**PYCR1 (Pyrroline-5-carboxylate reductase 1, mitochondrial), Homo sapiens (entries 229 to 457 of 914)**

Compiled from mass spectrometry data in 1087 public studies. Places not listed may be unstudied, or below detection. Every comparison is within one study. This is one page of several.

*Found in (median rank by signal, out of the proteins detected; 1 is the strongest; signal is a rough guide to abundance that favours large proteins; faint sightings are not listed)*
MO3.13 cells; #720 of 1700 (3 studies, 710 to 920)
A431 cells; #1400 of 6200 (4 studies, 1100 to 1800)
osteosarcoma cells; #1500 of 7100 (1 study)
A549 cells (Homo sapiens with Influenza A virus); #1500 of 7100 (4 studies, 870 to 3300)
GSC456 glioblastoma stem cells; #1500 of 7000 (1 study)
RCC4 cells; #1400 of 6300 (1 study)
HFFF-TERT fibroblasts (Homo sapiens with Human betaherpesvirus 5); #1500 of 7000 (2 studies, 1400 to 1600)
PC-3 cells; #1300 of 5800 (10 studies, middle half 1100 to 1700)
bone marrow stromal cells; #930 of 2800 (2 studies, 810 to 1000)
ES-2 cells; #1200 of 4800 (1 study)
A1847 cells; #1200 of 4400 (1 study)
HFF cells infected with parasites (Toxoplasma gondii with Homo sapiens); #1100 of 4000 (1 study)
IGROV1 cells; #1300 of 5200 (1 study)
cholangiocytes; #1500 of 7500 (1 study)
prostate tumor xenograft; #690 of 1500 (1 study)
RPMI-8226 cells; #1400 of 6200 (2 studies, 1100 to 1700)
giant cell tumor of bone cells; #1500 of 7000 (1 study)
JJN-3 cells; #1600 of 8400 (1 study)
HUVEC; #1400 of 6500 (5 studies, 750 to 2100)
liver endothelial cells; #1600 of 8400 (1 study)
JSQ-3 cells; #1000 of 3300 (1 study)
skeletal muscle myotubes; #1100 of 3400 (2 studies, 920 to 1200)
KG-1 cells; #1400 of 6000 (1 study)
colorectal adenoma; #1300 of 5200 (2 studies, 950 to 1700)
pluripotent stem cell-derived neurons; #1200 of 4100 (1 study)
stem cell-derived cerebral organoids; #1400 of 5600 (1 study)
SNU-C5 cells (Homo sapiens with Escherichia coli); #1700 of 9100 (1 study)
hepatic progenitor cells; #1100 of 3400 (1 study)
LPS141 cells; #1700 of 8200 (1 study)
KM12L4a cells; #1400 of 5600 (1 study)
NBL-S cells; #1200 of 3900 (1 study)
SK-BR-3 cells; #1400 of 5600 (3 studies, 780 to 1500)
cardiac fibroblasts; #1000 of 3200 (2 studies, 830 to 1300)
2-cell embryo; #1500 of 6100 (1 study)
dermal lymphatic endothelial cells; #1300 of 4600 (1 study)
MDA-MB-435 cells; #840 of 2000 (1 study)
meibomian gland carcinoma cells; #1200 of 3800 (1 study)
brain endothelial cells; #1700 of 8500 (1 study)
acute myeloid leukemia cells; #1200 of 4300 (1 study)
decidua; #820 of 1900 (1 study)
prostate; #1300 of 4700 (2 studies, 610 to 2000)
midbrain organoids; #1200 of 4400 (2 studies, 1100 to 1400)
colorectal cancer organoids; #1500 of 6300 (2 studies, 940 to 2100)
A375R cells; #1400 of 5600 (1 study)
HSMM-C3 cells; #1200 of 4100 (1 study)
fibroblasts (Homo sapiens with Human betaherpesvirus 5); #1600 of 6900 (1 study)
KURAMOCHI cells; #1400 of 5100 (1 study)
endometrial stromal cells; #680 of 1300 (1 study)
KM12 cells; #1400 of 5500 (2 studies, 1000 to 1800)
breast; #1500 of 5900 (1 study)
cardiac organoids; #1400 of 5000 (2 studies, 760 to 2000)
synovial fibroblasts; #1500 of 6000 (1 study)
NCI-H1568 cells; #1600 of 7200 (1 study)
MM.1S cells; #1500 of 5600 (8 studies, middle half 1200 to 1800)
dermal microvascular endothelial cells; #1600 of 6700 (2 studies, 1500 to 1700)
iPSC-derived astrocytes; #1600 of 6800 (4 studies, 1300 to 2700)
hESC-derived organoids; #1700 of 7200 (1 study)
lung endothelial cells; #1800 of 8500 (1 study)
neural stem cell spheroids; #1000 of 2600 (1 study)
kidney endothelial cells; #1800 of 8500 (1 study)
HEK293T cells (Homo sapiens with Human immunodeficiency virus 1); #590 of 880 (1 study)
colorectal tumor; #1300 of 4000 (5 studies, 1200 to 1500)
cardiac endothelial cells; #1800 of 8400 (1 study)
LGG275 astrocytoma cells; #1400 of 5300 (1 study)
MCF7-TR cells; #710 of 1300 (1 study)
olfactory neuroepithelial cells; #1100 of 2900 (1 study)
brain microvascular endothelial cells; #1400 of 4900 (5 studies, 1200 to 2200)
Patu-T cells; #1000 of 2800 (1 study)
ME-1 cells; #1500 of 5800 (1 study)
H9 embryonic stem cells; #1400 of 4600 (1 study)
pancreatic tumor; #1800 of 7600 (3 studies, 1700 to 3100)
lymphoblastoid cells; #1200 of 3600 (2 studies, 1000 to 1400)
SeAx cells; #1200 of 3500 (1 study)
HEK293 cells; #1600 of 6000 (38 studies, middle half 1100 to 2700)
EGI-1 cells; #1500 of 5800 (1 study)
glioblastoma cells; #1500 of 5400 (4 studies, 770 to 2800)
embryoid bodies; #1700 of 7200 (1 study)
NCH82 cells; #1000 of 2600 (1 study)
Hs 766T cells; #1100 of 2700 (1 study)
Jurkat cells; #1600 of 6400 (14 studies, middle half 1300 to 2000)
myoblasts (Homo sapiens with Zika virus); #1200 of 3300 (1 study)
NIH:OVCAR-3 cells; #1400 of 4900 (1 study)
Hs 578T cells; #1500 of 5600 (2 studies, 920 to 2100)
SNU-C5 cells; #1800 of 8000 (1 study)
MOLM-13 cells; #1400 of 4800 (4 studies, 840 to 2300)
myotubes; #1000 of 2500 (3 studies, 630 to 2400)
BJ-5ta cells; #1600 of 6400 (1 study)
MDA-MB-231 cells; #1400 of 4700 (34 studies, middle half 1200 to 1800)
bone marrow mesenchymal stem cells; #1300 of 4000 (3 studies, 210 to 1700)
fibroblasts; #1700 of 6800 (5 studies, 790 to 2500)
dental pulp stem cells; #1400 of 4400 (1 study)
MM6 cells; #1600 of 5900 (1 study)
myospheres; #1000 of 2500 (1 study)
CD4+ T cells; #1800 of 7700 (2 studies, 900 to 2800)
stem cell-derived islets; #1400 of 4700 (1 study)
GP2d cells; #1700 of 6200 (1 study)
U-87 MG cells; #1800 of 7400 (3 studies, 1800 to 2800)
germinal vesicle oocytes; #1600 of 6000 (1 study)
MUTZ-3 cells; #1400 of 4200 (1 study)
SW1990 cells; #1800 of 7000 (1 study)
SKM-1 cells; #1600 of 6000 (1 study)
THP-1 cells (Homo sapiens with Semliki Forest virus); #1500 of 4900 (1 study)
WPMY-1 cells; #1200 of 3100 (1 study)
kidney tubular epithelial cells; #2100 of 9200 (1 study)
mesangial cells; #1800 of 6800 (1 study)
SUIT-2 cells; #1000 of 2300 (2 studies, 990 to 1100)
osteoblasts; #1800 of 7100 (1 study)
K029A cells; #1700 of 6600 (1 study)
mammary xenograft tumor (Homo sapiens with Mus musculus); #1900 of 8100 (1 study)
skin fibroblasts; #1400 of 3900 (8 studies, middle half 1000 to 2000)
iPS cells; #1300 of 3400 (5 studies, 800 to 1500)
HFF-1 cells; #1500 of 4700 (4 studies, 760 to 1700)
QH cells; #1300 of 3500 (1 study)
OVCAR-8 cells; #1700 of 6000 (3 studies, 1100 to 3300)
HMEC-1 cells; #1300 of 3300 (1 study)
bone marrow mesenchymal progenitor cells; #1300 of 3500 (1 study)
exocrine pancreas parenchyma; #1100 of 2500 (1 study)
Ewing sarcoma xenograft tumors (Homo sapiens with Mus musculus); #1600 of 5600 (1 study)
RD cells (Homo sapiens with Enterovirus A71); #1100 of 2600 (1 study)
colon organoids; #1300 of 3300 (3 studies, 1000 to 1400)
intracellular in epithelial cells (Pseudomonas aeruginosa with Homo sapiens); #1400 of 4200 (1 study)
A549 cells (Homo sapiens with Human adenovirus C serotype 5); #1700 of 5600 (1 study)
gingival epithelial cells; #750 of 1100 (1 study)
iPSC-derived cortical neurons; #1600 of 5500 (2 studies, 1400 to 1800)
dermal fibroblasts; #1700 of 5700 (9 studies, middle half 1100 to 2000)
luminal progenitor cells; #1700 of 5800 (1 study)
tumor; #1800 of 6200 (1 study)
podocytes; #1200 of 2700 (2 studies, 1100 to 1200)
HFFF-TERT fibroblasts; #1900 of 6900 (2 studies, 1700 to 2100)
pancreatic stellate cells; #1500 of 4200 (1 study)
myoblasts; #1200 of 2700 (2 studies, 1100 to 1200)
cortical organoids; #1600 of 4900 (4 studies, 1000 to 3200)
HFFF-TERT fibroblasts (Homo sapiens with Vaccinia virus); #1900 of 6900 (2 studies, 1600 to 2200)
A549 cells (Homo sapiens with Influenza B virus); #1600 of 5300 (1 study)
PNT1A cells; #1600 of 5300 (1 study)
KCNR cells; #2100 of 8700 (1 study)
adipose-derived stem cells; #1300 of 3100 (1 study)
ACH-3P cells; #1200 of 2600 (1 study)
NCI-H1975 cells; #1700 of 5500 (2 studies, 1200 to 2200)
ovarian carcinoma; #1500 of 4400 (1 study)
articular chondrocytes; #1900 of 7200 (1 study)
Hep3B2.1-7 cells; #1900 of 6600 (1 study)
placenta barrier model; #1900 of 7000 (1 study)
IMR-90 cells; #2000 of 7500 (1 study)
PL-21 cells; #1700 of 5700 (1 study)
internal thoracic artery endothelial cells; #1300 of 3000 (1 study)
trophectoderm stem cells; #1300 of 3000 (1 study)
MV4-11 cells; #1800 of 6300 (6 studies, 710 to 2800)
HPAF-II cells; #1200 of 2700 (3 studies, 1000 to 1400)
iPSC-derived podocytes; #1300 of 3400 (1 study)
SU-DIPGXIII cells; #1200 of 2600 (1 study)
BT40 cells; #1600 of 4600 (1 study)
iPSC-derived cardiomyocyte differentiation culture; #1500 of 4400 (1 study)
pancreatic stroma; #1700 of 5300 (1 study)
H1975 cells; #1300 of 3000 (1 study)
MRC-5 cells (Homo sapiens with Simian adenovirus Y25 with Severe acute respiratory syndrome coronavirus 2); #1800 of 5900 (1 study)
SD-1 cells; #1800 of 5700 (1 study)
pancreatic tumor epithelium; #1300 of 3200 (1 study)
exocrine pancreas; #1800 of 5800 (2 studies, 1200 to 2400)
keratinocytes; #1500 of 4000 (5 studies, 1100 to 2600)
BT12 cells; #1200 of 2400 (1 study)
RS4;11 cells; #1800 of 5800 (1 study)
ovarian tumor; #2100 of 7300 (3 studies, 1300 to 3600)
MNT-1 cells; #1800 of 5800 (2 studies, 1600 to 2000)
BJ fibroblasts; #1200 of 2500 (1 study)
LN-229 cells; #1300 of 2900 (1 study)
RPE1 cells; #1500 of 3800 (4 studies, 680 to 1800)
glioblastoma stem cells; #1300 of 2900 (2 studies, 740 to 1900)
LS1034 cells; #2200 of 7900 (1 study)
granulosa cells; #1400 of 3400 (3 studies, 1400 to 1900)
bone marrow plasma cells; #1700 of 4900 (2 studies, 1400 to 2000)
ACHN cells; #1400 of 3400 (1 study)
aortic endothelial cells; #1900 of 6100 (2 studies, 1800 to 2000)
glioma stem cells; #2100 of 7000 (3 studies, 1800 to 2200)
medulloblastoma; #2200 of 7700 (2 studies, 2000 to 2300)
Huh1 cells; #1900 of 5900 (2 studies, 1800 to 2000)
foreskin fibroblasts; #1400 of 3000 (3 studies, 1400 to 2600)
Mono-Mac-6 cells; #1900 of 6000 (1 study)
intestinal organoid monolayers (Homo sapiens with microbial community); #2000 of 6300 (1 study)
SUM159PT cells; #1900 of 5600 (5 studies, 1100 to 2900)
Caki-1 cells; #1300 of 2800 (2 studies, 1100 to 1600)
hTERT RPE-1 cells; #2100 of 7100 (3 studies, 1300 to 2700)
AsPC-1 cells; #1600 of 4000 (3 studies, 1100 to 2200)
HPDE cells; #1300 of 2500 (1 study)
umbilical vein endothelial cells; #1900 of 5400 (5 studies, 1200 to 2600)
SK-N-SH cells (Homo sapiens with Severe acute respiratory syndrome coronavirus 2); #1700 of 4600 (1 study)
NCI-H929 cells; #2400 of 8500 (1 study)
MRC-5 cells; #2000 of 5900 (1 study)
HEL92.1.7 cells; #2000 of 5800 (1 study)
WI-38 cells; #1300 of 2500 (1 study)
EA.hy926 cells; #2300 of 7900 (2 studies, 1200 to 3300)
HGEK-16 gingival keratinocytes (Homo sapiens with Aggregatibacter aphrophilus with Aggregatibacter actinomycetemcomitans); #1500 of 3300 (1 study)
A375 cells; #2000 of 6000 (13 studies, middle half 1300 to 2200)
SK-OV-3 cells; #1800 of 4800 (3 studies, 1200 to 2700)
medulloblastoma tumor; #2400 of 8300 (1 study)
NCI-H838 cells; #1500 of 3100 (1 study)
HPNE cells; #1800 of 4900 (1 study)
DKFZ-BT40 cells; #2000 of 5600 (1 study)
T cells; #1700 of 4400 (3 studies, 1400 to 3500)
SIG-M5 cells; #2000 of 5800 (1 study)
HGEK-16 gingival keratinocytes (Homo sapiens with Aggregatibacter aphrophilus); #1500 of 3300 (1 study)
coronary artery smooth muscle cells; #1700 of 4000 (1 study)
iPSC-derived astrocytes (Homo sapiens with JC polyomavirus); #2300 of 7600 (1 study)
HGEK-16 gingival keratinocytes (Homo sapiens with Aggregatibacter actinomycetemcomitans); #1500 of 3300 (1 study)
N/TERT-1 keratinocytes; #2200 of 6900 (1 study)
ReN-derived astrocytes; #1300 of 2300 (1 study)
cultured adipocytes; #2000 of 6000 (1 study)
RPTEC/TERT1 cells; #1500 of 3300 (2 studies, 1300 to 1700)
HFF-1 cells (Homo sapiens with Monkeypox virus); #1500 of 3000 (1 study)
C-28/I2 cells; #1600 of 3800 (1 study)
KG-1a cells; #2100 of 6000 (1 study)
SK-MEL-2 cells; #2400 of 8000 (1 study)
pancreatic ductal adenocarcinoma xenograft (Homo sapiens with Mus musculus); #1400 of 2800 (1 study)
DAOY cells; #2100 of 5900 (2 studies, 1600 to 2600)
endometrium; #1700 of 4000 (1 study)
MCF7 and T47D cells; #2300 of 7400 (1 study)
double-positive cells; #2100 of 5800 (1 study)
LM3 cells; #2000 of 5300 (1 study)
OKF6/TERT1 cells; #1800 of 4100 (1 study)
A549 cells (Homo sapiens with Severe acute respiratory syndrome coronavirus 2); #1600 of 3600 (3 studies, 1500 to 2700)
neurons; #2100 of 5800 (1 study)
UT-7 cells; #2100 of 5900 (1 study)
HT-1080 cells; #2500 of 8200 (3 studies, 2000 to 2500)
colon mucosa; #1900 of 4600 (2 studies, 1700 to 2000)
OECM-1 cells; #2300 of 6700 (1 study)
colon; #1900 of 4600 (4 studies, 1300 to 2700)
WM239A cells; #2400 of 7200 (1 study)
SCC61 cells; #1600 of 3300 (1 study)
limbal epithelial stem cells; #1800 of 4100 (1 study)